## Uncharacterized protein (TMEM43), Cavia porcellus

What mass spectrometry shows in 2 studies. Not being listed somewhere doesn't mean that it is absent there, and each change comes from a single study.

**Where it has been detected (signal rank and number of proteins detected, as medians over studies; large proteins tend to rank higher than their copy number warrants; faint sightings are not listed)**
• sclera; no. 650 of 6100 (1 study)
• choroid; no. 1800 of 6700 (1 study)
• retina; no. 2000 of 6600 (1 study)

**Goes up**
• left ventricle free wall of guinea pig hearts; aortic constriction plus isoproterenol heart failure vs sham control: 1.5-fold (n=4)